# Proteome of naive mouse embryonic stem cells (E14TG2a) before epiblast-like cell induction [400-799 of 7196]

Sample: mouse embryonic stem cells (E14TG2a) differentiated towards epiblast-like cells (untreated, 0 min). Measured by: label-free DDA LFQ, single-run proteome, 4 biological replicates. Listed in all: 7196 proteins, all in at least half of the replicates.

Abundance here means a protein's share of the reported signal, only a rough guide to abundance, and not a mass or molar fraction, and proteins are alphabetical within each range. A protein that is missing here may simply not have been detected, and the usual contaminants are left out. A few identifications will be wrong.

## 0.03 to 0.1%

| gene name | protein name |
| --- | --- |
| Acaca | Acetyl-CoA carboxylase 1 |
| Acadm | Medium-chain specific acyl-CoA dehydrogenase, mitochondrial |
| Acat2 | Acetyl-CoA acetyltransferase, cytosolic |
| Acta1 | Actin, alpha skeletal muscle |
| Actl6a | Actin-like protein 6A |
| Actr3 | Actin-related protein 3 |
| Adss2 | Adenylosuccinate synthetase isozyme 2 |
| Ahnak | AHNAK nucleoprotein |
| Aifm1 | Apoptosis-inducing factor 1, mitochondrial |
| Ak2 | Adenylate kinase 2, mitochondrial |
| Ak4 | Adenylate kinase 4, mitochondrial |
| Akr1a1 | Aldo-keto reductase family 1 member A1 |
| Alyref | THO complex subunit 4 |
| Amt | Aminomethyltransferase, mitochondrial |
| Ap1b1 | AP-1 complex subunit beta-1 |
| Ap2a1 | AP-2 complex subunit alpha-1 |
| Api5 | Apoptosis inhibitor 5 |
| Arcn1 | Coatomer subunit delta |
| Arf1/Arf3 | ADP-ribosylation factor 1 |
| Arpc1b | Actin-related protein 2/3 complex subunit 1B |
| Atp5pb | ATP synthase peripheral stalk subunit b, mitochondrial |
| Atp5po | ATP synthase peripheral stalk subunit OSCP, mitochondrial |
| Atp6v1b2 | V-type proton ATPase subunit B, brain isoform |
| Atxn10 | Ataxin-10 |
| Banf1 | Barrier-to-autointegration factor |
| Birc6 | Dual E2 ubiquitin-conjugating enzyme/E3 ubiquitin-protein ligase BIRC6 |
| Blmh | Bleomycin hydrolase |
| Btf3 | Transcription factor BTF3 |
| Bub3 | Mitotic checkpoint protein BUB3 |
| Bzw1 | eIF5-mimic protein 2 |
| C1qbp | Complement component 1 Q subcomponent-binding protein, mitochondrial |
| Calm1 | Calmodulin |
| Calu | Calumenin |
| Capzb | F-actin-capping protein subunit beta |
| Cars1 | Cysteine--tRNA ligase, cytoplasmic |
| Cat | Catalase |
| Cbx5 | Chromobox protein homolog 5 |
| Cdc42 | Cell division control protein 42 homolog |
| Cdk1 | Cyclin-dependent kinase 1 |
| Ckap4 | Cytoskeleton-associated protein 4 |
| Ckap5 | Cytoskeleton-associated protein 5 |
| Cnbp | CCHC-type zinc finger nucleic acid binding protein |
| Cndp2 | Cytosolic non-specific dipeptidase |
| Cnn3 | Calponin-3 |
| Cnot1 | CCR4-NOT transcription complex subunit 1 |
| Cntnap5c | Contactin-associated protein like 5-3 |
| Copb1 | Coatomer subunit beta |
| Copb2 | Coatomer subunit beta' |
| Copg1 | Coatomer subunit gamma-1 |
| Coro1c | Coronin-1C |
| Csde1 | Cold shock domain-containing protein E1 |
| Csnk2a1 | Casein kinase II subunit alpha |
| Cstb | Cystatin-B |
| Ctbp2 | C-terminal-binding protein 2 |
| Cth | Cystathionine gamma-lyase |
| Ctps1 | CTP synthase 1 |
| Cul2 | Cullin-2 |
| Ddost | Dolichyl-diphosphooligosaccharide--protein glycosyltransferase 48 kDa subunit |
| Ddt | D-dopachrome decarboxylase |
| Ddx1 | ATP-dependent RNA helicase DDX1 |
| Ddx18 | ATP-dependent RNA helicase DDX18 |
| Ddx27 | Probable ATP-dependent RNA helicase DDX27 |
| Ddx39a | ATP-dependent RNA helicase DDX39A |
| Ddx46 | Probable ATP-dependent RNA helicase DDX46 |
| Ddx6 | Probable ATP-dependent RNA helicase DDX6 |
| Dlat | Dihydrolipoyllysine-residue acetyltransferase component of pyruvate dehydrogenase complex, mitochondrial |
| Dnaja1 | DnaJ homolog subfamily A member 1 |
| Dnajc7 | DnaJ homolog subfamily C member 7 |
| Dnajc8 | DnaJ homolog subfamily C member 8 |
| Dnm1l | Dynamin-1-like protein |
| Dnm2 | Dynamin-2 |
| Dnpep | Aspartyl aminopeptidase |
| Dock6 | Dedicator of cytokinesis protein 6 |
| Dpp3 | Dipeptidyl peptidase 3 |
| Dstn | Destrin |
| Dtymk | Thymidylate kinase |
| Eif2a | Eukaryotic translation initiation factor 2A |
| Eif3d | Eukaryotic translation initiation factor 3 subunit D |
| Eif3e | Eukaryotic translation initiation factor 3 subunit E |
| Eif3f | Eukaryotic translation initiation factor 3 subunit F |
| Eif3g | Eukaryotic translation initiation factor 3 subunit G |
| Eif3h | Eukaryotic translation initiation factor 3 subunit H |
| Eif3i | Eukaryotic translation initiation factor 3 subunit I |
| Eif3m | Eukaryotic translation initiation factor 3 subunit M |
| Eif4a3 | Eukaryotic initiation factor 4A-III |
| Eif4g2 | Eukaryotic translation initiation factor 4 gamma 2 |
| Eif5 | Eukaryotic translation initiation factor 5 |
| Eif5b | Eukaryotic translation initiation factor 5B |
| Elavl1 | ELAV-like protein 1 |
| Elob | Elongin-B |
| Elp1 | Elongator complex protein 1 |
| Ephx2 | Bifunctional epoxide hydrolase 2 |
| Erh | Enhancer of rudimentary homolog |
| Etf1 | Eukaryotic peptide chain release factor subunit 1 |
| Etfb | Electron transfer flavoprotein subunit beta |
| Farsa | Phenylalanine--tRNA ligase alpha subunit |
| Farsb | Phenylalanine--tRNA ligase beta subunit |
| Fdps | Farnesyl pyrophosphate synthase |
| Fen1 | Flap endonuclease 1 |
| Ftsj3 | pre-rRNA 2'-O-ribose RNA methyltransferase FTSJ3 |
| Fubp1 | Far upstream element-binding protein 1 |
| Fxr1 | RNA-binding protein FXR1 |
| Get3 | ATPase GET3 |
| Glrx3 | Glutaredoxin-3 |
| Gnai2 | Guanine nucleotide-binding protein G(i) subunit alpha-2 |
| Gnb1 | Guanine nucleotide-binding protein G(I)/G(S)/G(T) subunit beta-1 |
| Gnl3 | Guanine nucleotide-binding protein-like 3 |
| Gpd2 | Glycerol-3-phosphate dehydrogenase, mitochondrial |
| Gspt1 | Eukaryotic peptide chain release factor GTP-binding subunit ERF3A |
| Gsr | Glutathione reductase, mitochondrial |
| Gtpbp4 | GTP-binding protein 4 |
| H1-1 | Histone H1.1 |
| H1-2 | Histone H1.2 |
| Hadh | Hydroxyacyl-coenzyme A dehydrogenase, mitochondrial |
| Hadha | Trifunctional enzyme subunit alpha, mitochondrial |
| Hat1 | Histone acetyltransferase type B catalytic subunit |
| Hcfc1 | Host cell factor 1 |
| Hdac1 | Histone deacetylase 1 |
| Hdgf | Hepatoma-derived growth factor |
| Hdlbp | Vigilin |
| Heatr1 | HEAT repeat-containing protein 1 |
| Hells | Lymphocyte-specific helicase |
| Hk1 | Hexokinase-1 |
| Hmgcs1 | Hydroxymethylglutaryl-CoA synthase, cytoplasmic |
| Hnrnpul2 | Heterogeneous nuclear ribonucleoprotein U-like protein 2 |
| Hsd17b10 | 3-hydroxyacyl-CoA dehydrogenase type-2 |
| Ide | Insulin-degrading enzyme |
| Idh3a | Isocitrate dehydrogenase [NAD] subunit alpha, mitochondrial |
| Igf2bp3 | Insulin-like growth factor 2 mRNA-binding protein 3 |
| Ilf2 | Interleukin enhancer-binding factor 2 |
| Ipo7 | Importin-7 |
| Kiaa1671 | Uncharacterized protein KIAA1671 |
| Kif5b | Kinesin-1 heavy chain |
| L1td1 | LINE-1 type transposase domain-containing protein 1 |
| Lasp1 | LIM and SH3 domain protein 1 |
| Lima1 | LIM domain and actin-binding protein 1 |
| Lonp1 | Lon protease homolog, mitochondrial |
| Lrpap1 | Alpha-2-macroglobulin receptor-associated protein |
| Luc7l2 | Putative RNA-binding protein Luc7-like 2 |
| Mapk1 | Mitogen-activated protein kinase 1 |
| Msn | Moesin |
| Mta2 | Metastasis-associated protein MTA2 |
| Mtrex | Exosome RNA helicase MTR4 |
| Mtx2 | Metaxin-2 |
| Myl6 | Myosin light polypeptide 6 |
| Myof | Myoferlin |
| Naa15 | N-alpha-acetyltransferase 15, NatA auxiliary subunit |
| Nampt | Nicotinamide phosphoribosyltransferase |
| Nap1l1 | Nucleosome assembly protein 1-like 1 |
| Nat10 | RNA cytidine acetyltransferase |
| Ncapd2 | Condensin complex subunit 1 |
| Ndufs1 | NADH-ubiquinone oxidoreductase 75 kDa subunit, mitochondrial |
| Nop2 | 28S rRNA (cytosine-C(5))-methyltransferase |
| Nsfl1c | NSFL1 cofactor p47 |
| Nsun2 | RNA cytosine C(5)-methyltransferase NSUN2 |
| Nup133 | Nuclear pore complex protein Nup133 |
| Nup155 | Nuclear pore complex protein Nup155 |
| Nup205 | Nucleoporin 205 |
| Nup85 | Nuclear pore complex protein Nup85 |
| Nup93 | Nuclear pore complex protein Nup93 |
| Nup98 | Nuclear pore complex protein Nup98-Nup96 |
| Oat | Ornithine aminotransferase, mitochondrial |
| Ogdh | 2-oxoglutarate dehydrogenase complex component E1 |
| Ogt | UDP-N-acetylglucosamine--peptide N-acetylglucosaminyltransferase 110 kDa subunit |
| Ola1 | Obg-like ATPase 1 |
| Pdha1 | Pyruvate dehydrogenase E1 component subunit alpha, somatic form, mitochondrial |
| Pdhb | Pyruvate dehydrogenase E1 component subunit beta, mitochondrial |
| Pds5a | Sister chromatid cohesion protein PDS5 homolog A |
| Pes1 | Pescadillo homolog |
| Phgdh | D-3-phosphoglycerate dehydrogenase |
| Pitrm1 | Presequence protease, mitochondrial |
| Plaa | Phospholipase A-2-activating protein |
| Plin3 | Perilipin-3 |
| Polr2a | DNA-directed RNA polymerase II subunit RPB1 |
| Polr2b | DNA-directed RNA polymerase II subunit RPB2 |
| Ppib | Peptidyl-prolyl cis-trans isomerase B |
| Ppid | Peptidyl-prolyl cis-trans isomerase D |
| Ppp2ca | Serine/threonine-protein phosphatase 2A catalytic subunit alpha isoform |
| Prdx4 | Peroxiredoxin-4 |
| Prkcsh | Glucosidase 2 subunit beta |
| Prmt5 | Protein arginine N-methyltransferase 5 |
| Prpf6 | Pre-mRNA-processing factor 6 |
| Prps2 | Ribose-phosphate pyrophosphokinase 2 |
| Prrc2c | Protein PRRC2C |
| Psip1 | PC4 and SFRS1-interacting protein |
| Psma2 | Proteasome subunit alpha type-2 |
| Psma3 | Proteasome subunit alpha type-3 |
| Psma4 | Proteasome subunit alpha type-4 |
| Psma5 | Proteasome subunit alpha type-5 |
| Psma6 | Proteasome subunit alpha type-6 |
| Psmb1 | Proteasome subunit beta type-1 |
| Psmb5 | Proteasome subunit beta type-5 |
| Psmb7 | Proteasome subunit beta type-7 |
| Psmc1 | 26S proteasome regulatory subunit 4 |
| Psmc6 | 26S proteasome regulatory subunit 10B |
| Psmd12 | 26S proteasome non-ATPase regulatory subunit 12 |
| Psmd13 | 26S proteasome non-ATPase regulatory subunit 13 |
| Psmd14 | 26S proteasome non-ATPase regulatory subunit 14 |
| Psmd3 | 26S proteasome non-ATPase regulatory subunit 3 |
| Psmd4 | 26S proteasome non-ATPase regulatory subunit 4 |
| Psmd6 | 26S proteasome non-ATPase regulatory subunit 6 |
| Psmd7 | 26S proteasome non-ATPase regulatory subunit 7 |
| Puf60 | Poly(U)-binding-splicing factor PUF60 |
| Pum3 | Pumilio homolog 3 |
| Rab11b | Ras-related protein Rab-11B |
| Rab1a | Ras-related protein Rab-1A |
| Rab7a | Ras-related protein Rab-7a |
| Rad23b | UV excision repair protein RAD23 homolog B |
| Raly | RNA-binding protein Raly |
| Ranbp1 | Ran-specific GTPase-activating protein |
| Rangap1 | Ran GTPase-activating protein 1 |
| Rbm25 | RNA-binding protein 25 |
| Rbm39 | RNA-binding protein 39 |
| Rbmxl1 | RNA binding motif protein, X-linked-like-1 |
| Rbmxl2 |  |
| Rif1 | Telomere-associated protein RIF1 |
| Rnf213 | E3 ubiquitin-protein ligase RNF213 |
| Rnh1 | Ribonuclease inhibitor |
| Rpa1 | Replication protein A 70 kDa DNA-binding subunit |
| Rpl22 | Large ribosomal subunit protein eL22 |
| Rpl32 | Large ribosomal subunit protein eL32 |
| Rpl35 | Large ribosomal subunit protein uL29 |
| Rpl36 | Large ribosomal subunit protein eL36 |
| Rpl38 | Large ribosomal subunit protein eL38 |
| Rpn2 | Dolichyl-diphosphooligosaccharide--protein glycosyltransferase subunit 2 |
| Rps14 | Small ribosomal subunit protein uS11 |
| Rps15 | Small ribosomal subunit protein uS19 |
| Rps15a | Small ribosomal subunit protein uS8 |
| Rps21 | Small ribosomal subunit protein eS21 |
| Rps24 | Small ribosomal subunit protein eS24 |
| Rps28 | Small ribosomal subunit protein eS28 |
| Rrm1 | Ribonucleoside-diphosphate reductase large subunit |
| Rrp12 | RRP12-like protein |
| Rsl1d1 | Ribosomal L1 domain-containing protein 1 |
| Rtcb | RNA-splicing ligase RtcB homolog |
| Rtn4 | Reticulon-4 |
| Sarnp | SAP domain-containing ribonucleoprotein |
| Sec31a | Protein transport protein Sec31A |
| Septin11 | Septin-11 |
| Septin2 | Septin-2 |
| Septin7 | Septin |
| Sf3a3 | Splicing factor 3A subunit 3 |
| Sf3b2 | Splicing factor 3B subunit 2 |
| Sfn | 14-3-3 protein sigma |
| Shmt1 | Serine hydroxymethyltransferase, cytosolic |
| Skp1 | S-phase kinase-associated protein 1 |
| Slc25a13 | Electrogenic aspartate/glutamate antiporter SLC25A13, mitochondrial |
| Slc25a4 | ADP/ATP translocase 1 |
| Slc2a3 | Solute carrier family 2, facilitated glucose transporter member 3 |
| Slc3a2 | Amino acid transporter heavy chain SLC3A2 |
| Smarca4 | SWI/SNF-related matrix-associated actin-dependent regulator of chromatin subfamily A member 4 |
| Smc1a | Structural maintenance of chromosomes protein 1A |
| Smc4 | Structural maintenance of chromosomes protein 4 |
| Snrnp70 | U1 small nuclear ribonucleoprotein 70 kDa |
| Snrpa | U1 small nuclear ribonucleoprotein A |
| Snrpb/Snrpn | Small nuclear ribonucleoprotein-associated protein B |
| Snrpd2 | Small nuclear ribonucleoprotein Sm D2 |
| Snrpd3 | Small nuclear ribonucleoprotein Sm D3 |
| Snu13 | NHP2-like protein 1 |
| Snx5 | Sorting nexin-5 |
| Sod2 | Superoxide dismutase [Mn], mitochondrial |
| Srm | Spermidine synthase |
| Srrt | Serrate RNA effector molecule homolog |
| Srsf2 | Serine/arginine-rich splicing factor 2 |
| Srsf3 | Serine/arginine-rich splicing factor 3 |
| Stoml2 | Stomatin-like protein 2, mitochondrial |
| Strap | Serine-threonine kinase receptor-associated protein |
| Suclg2 | Succinate--CoA ligase [GDP-forming] subunit beta, mitochondrial |
| Sugt1 | Protein SGT1 homolog |
| Tcerg1 | Transcription elongation regulator 1 |
| Tcof1 | Treacle ribosome biogenesis factor 1 |
| Tfrc | Transferrin receptor protein 1 |
| Thop1 | Thimet oligopeptidase |
| Thrap3 | Thyroid hormone receptor-associated protein 3 |
| Tjp2 | Tight junction protein 2 |
| Tln2 | Talin-2 |
| Tomm70 | Mitochondrial import receptor subunit TOM70 |
| Top1 | DNA topoisomerase 1 |
| Tpp2 | Tripeptidyl-peptidase 2 |
| Trip12 | E3 ubiquitin-protein ligase TRIP12 |
| Trmt112 | Multifunctional methyltransferase subunit TRM112-like protein |
| Txnl1 | Thioredoxin-like protein 1 |
| Txnrd1 | Thioredoxin reductase 1, cytoplasmic |
| U2af1 | Splicing factor U2AF 35 kDa subunit |
| Ubr4 | E3 ubiquitin-protein ligase UBR4 |
| Ubtf | Nucleolar transcription factor 1 |
| Uggt1 | UDP-glucose:glycoprotein glucosyltransferase 1 |
| Umps | Uridine 5'-monophosphate synthase |
| Upf1 | Regulator of nonsense transcripts 1 |
| Utp20 | Small subunit processome component 20 homolog |
| Vcl | Vinculin |
| Vps35 | Vacuolar protein sorting-associated protein 35 |
| Wdr1 | WD repeat-containing protein 1 |
| Xpnpep1 | Xaa-Pro aminopeptidase 1 |
| Ybx1 | Y-box-binding protein 1 |
| Ywhab | 14-3-3 protein beta/alpha |
| Ywhah | 14-3-3 protein eta |

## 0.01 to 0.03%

| symbol | protein name |
| --- | --- |
| Abcf2 | ATP-binding cassette sub-family F member 2 |
| Acads | Short-chain specific acyl-CoA dehydrogenase, mitochondrial |
| Acin1 | Apoptotic chromatin condensation inducer in the nucleus |
| Acot9 | Acyl-coenzyme A thioesterase 9, mitochondrial |
| Acp6 | Lysophosphatidic acid phosphatase type 6 |
| Actg1 | Actin, cytoplasmic 2 |
| Adrm1 | Proteasomal ubiquitin receptor ADRM1 |
| Adsl | Adenylosuccinate lyase |
| Aimp1 | Aminoacyl tRNA synthase complex-interacting multifunctional protein 1 |
| Anp32b | Acidic leucine-rich nuclear phosphoprotein 32 family member B |
| Ap2b1 | AP-2 complex subunit beta |
| Atxn2l | Ataxin-2-like protein |
| Baz1b | Tyrosine-protein kinase BAZ1B |
| Baz2a | Bromodomain adjacent to zinc finger domain protein 2A |
| Bop1 | Ribosome biogenesis protein BOP1 |
| Capza2 | F-actin-capping protein subunit alpha-2 |
| Cbx3 | Chromobox protein homolog 3 |
| Ccar1 | Cell division cycle and apoptosis regulator protein 1 |
| Cdc5l | Cell division cycle 5-like protein |
| Cops4 | COP9 signalosome complex subunit 4 |
| Cox4i1 | Cytochrome c oxidase subunit 4 isoform 1, mitochondrial |
| Ctnnd1 | Catenin delta-1 |
| Ddx42 | ATP-dependent RNA helicase DDX42 |
| Dek | Protein DEK |
| Dis3 | Exosome complex exonuclease RRP44 |
| Dnaja2 | DnaJ homolog subfamily A member 2 |
| Dst | Dystonin |
| Ehd1 | EH domain-containing protein 1 |
| Eif4b | Eukaryotic translation initiation factor 4B |
| Eif4h | Eukaryotic translation initiation factor 4H |
| Eloc | Elongin-C |
| Epb41l2 | Band 4.1-like protein 2 |
| Eral1 | GTPase Era, mitochondrial |
| Exosc10 | Exosome complex component 10 |
| Fn1 | Fibronectin |
| Gcat | 2-amino-3-ketobutyrate coenzyme A ligase, mitochondrial |
| Gfm1 | Elongation factor G, mitochondrial |
| Glg1 | Golgi apparatus protein 1 |
| Gnpda1 | Glucosamine-6-phosphate deaminase 1 |
| Grhpr | Glyoxylate reductase/hydroxypyruvate reductase |
| Grpel1 | GrpE protein homolog 1, mitochondrial |
| Hars1 | Histidine--tRNA ligase, cytoplasmic |
| Hnrnpdl | Heterogeneous nuclear ribonucleoprotein D-like |
| Hnrnpll | Heterogeneous nuclear ribonucleoprotein L-like |
| Hspa14 | Heat shock 70 kDa protein 14 |
| Idh3b | Isocitrate dehydrogenase |
| Kdm3a | Lysine-specific demethylase 3A |
| Kpna3 | Importin subunit alpha-4 |
| Lactb2 | Endoribonuclease LACTB2 |
| Mapre1 | Microtubule-associated protein RP/EB family member 1 |
| Mki67 | Proliferation marker protein Ki-67 |
| Mov10 | Putative helicase MOV-10 |
| Mtap | S-methyl-5'-thioadenosine phosphorylase |
| Mtch2 | Mitochondrial carrier homolog 2 |
| Myef2 | Myelin expression factor 2 |
| Naa50 | N-alpha-acetyltransferase 50 |
| Ncaph | Condensin complex subunit 2 |
| Nmt1 | Glycylpeptide N-tetradecanoyltransferase 1 |
| Npm3 | Nucleoplasmin-3 |
| Nsf | Vesicle-fusing ATPase |
| Nutf2 | Nuclear transport factor 2 |
| Pabpc4 | Polyadenylate-binding protein |
| Pabpn1 | Polyadenylate-binding protein 2 |
| Pdcd6ip | Programmed cell death 6-interacting protein |
| Pdlim1 | PDZ and LIM domain protein 1 |
| Pelp1 | Proline-, glutamic acid- and leucine-rich protein 1 |
| Pfkl | ATP-dependent 6-phosphofructokinase, liver type |
| Ppat | Amidophosphoribosyltransferase |
| Psap | Prosaposin |
| Psmb4 | Proteasome subunit beta type-4 |
| Psmb6 | Proteasome subunit beta type-6 |
| Pspc1 | Paraspeckle component 1 |
| Rbm14 | RNA-binding protein 14 |
| Rcc1 | Regulator of chromosome condensation |
| Rcn1 | Reticulocalbin-1 |
| Rhoa | Transforming protein RhoA |
| Rps6ka1 | Ribosomal protein S6 kinase alpha-1 |
| Safb | Scaffold attachment factor B1 |
| Sart3 | Spliceosome associated factor 3, U4/U6 recycling protein |
| Septin1 | Septin-1 |
| Septin9 | Septin-9 |
| Sin3a | Paired amphipathic helix protein Sin3a |
| Smu1 | WD40 repeat-containing protein SMU1 |
| Snrpd1 | Small nuclear ribonucleoprotein Sm D1 |
| Snx2 | Sorting nexin-2 |
| Spr | Sepiapterin reductase |
| Srsf6 | Serine/arginine-rich splicing factor 6 |
| Sucla2 | Succinate--CoA ligase [ADP-forming] subunit beta, mitochondrial |
| Supt5h | Transcription elongation factor SPT5 |
| Tex10 | Testis-expressed protein 10 |
| Tmpo | Lamina-associated polypeptide 2, isoforms alpha/zeta |
| Tuba1a | Tubulin alpha-1A chain |
| Uba6 | Ubiquitin-like modifier-activating enzyme 6 |
| Ube2d2/Ube2d3 | Ubiquitin-conjugating enzyme E2 D2 |
| Ube2i | SUMO-conjugating enzyme UBC9 |
| Ubr2 | E3 ubiquitin-protein ligase UBR2 |
| Usp14 | Ubiquitin carboxyl-terminal hydrolase 14 |
| Usp48 | Ubiquitin carboxyl-terminal hydrolase 48 |
| Vat1 | Synaptic vesicle membrane protein VAT-1 homolog |
| Vdac3 | Non-selective voltage-gated ion channel VDAC3 |
| Wdr12 | Ribosome biogenesis protein WDR12 |
| Xpo5 | Exportin-5 |
| Xrn2 | 5'-3' exoribonuclease 2 |